Escherichia coli Homocysteine S-methyltransferase (mmuM)

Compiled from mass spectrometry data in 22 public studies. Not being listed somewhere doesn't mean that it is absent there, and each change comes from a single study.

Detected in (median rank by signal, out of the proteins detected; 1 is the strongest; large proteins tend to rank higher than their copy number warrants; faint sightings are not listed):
• biofilm: rank 1000 of 2400 (1 study)
• cultured cells: rank 1100 of 2200 (15 studies, middle half 850 to 1400)
• cultured cells (Escherichia coli with Escherichia phage hildybeyeler): rank 1500 of 2400 (1 study)

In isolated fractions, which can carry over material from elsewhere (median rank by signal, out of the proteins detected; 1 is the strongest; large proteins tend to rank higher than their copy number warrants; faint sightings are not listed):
• cultured cells, soluble fraction: rank 190 of 2100 (1 study)
• cultured cells, insoluble fraction: rank 300 of 2200 (1 study)

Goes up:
• norvaline added vs no addition, editing-deficient IleRS with clpB deletion — Escherichia coli K-12 cells — 2.7× (n=4)
• norvaline added vs no addition, editing-deficient IleRS — Escherichia coli K-12 cells — 3.1× (n=4)
• evolved K4Me1 vs K4e parental strain — engineered formatotrophic Escherichia coli K4 strains — 3.9× (n=3)
• evolved K4Me2 vs K4e parental strain — engineered formatotrophic Escherichia coli K4 strains — 4.4× (n=3)
• Resc4 expression vs natural metC expression — soluble fraction of E. coli delta metC cells grown in minimal medium to stationary phase — 6.2× (n=3)

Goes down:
• periplasmic hGH production (Hbp signal peptide) vs empty vector — Escherichia coli W3110 Δrha cells carrying a rhamnose-inducible expression vector, grown in LB — 3.9× (n=3)
• periplasmic hGH production (OmpA signal peptide) vs empty vector — Escherichia coli W3110 Δrha cells carrying a rhamnose-inducible expression vector, grown in LB — quantified only in empty vector (n=3)
• periplasmic hGH production (PhoA signal peptide) vs empty vector — Escherichia coli W3110 Δrha cells carrying a rhamnose-inducible expression vector, grown in LB — quantified only in empty vector (n=3)
• lon E240K suppressor vs rnpA49 parent, both at 30 C — Escherichia coli K-12 MG1655 cultures — 1.3× (n=2)
• 5x rnpA49 amplification vs rnpA49 parent, both at 40 C — Escherichia coli K-12 MG1655 cultures — 1.3× (n=2)
• glucose plus casamino acids vs glucose only, wild type — Escherichia coli BW25113 cells grown in M9 minimal medium — quantified only in WT glucose (n=3)
• glucose plus casamino acids vs glucose only, argR deletion — Escherichia coli BW25113 cells grown in M9 minimal medium — quantified only in argR glucose (n=3)
• glucose plus casamino acids vs glucose only, strain LY177 — Escherichia coli cells grown in M9 minimal medium — 7.3× (n=3)

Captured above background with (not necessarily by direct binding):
• DXPS-ABP 1 adduct pull-down vs biotin control — pull-downs from Escherichia coli MG1655 lysate with immobilized DXPS-ABP 1 adducts — 9.1× (n=3, technical repeats)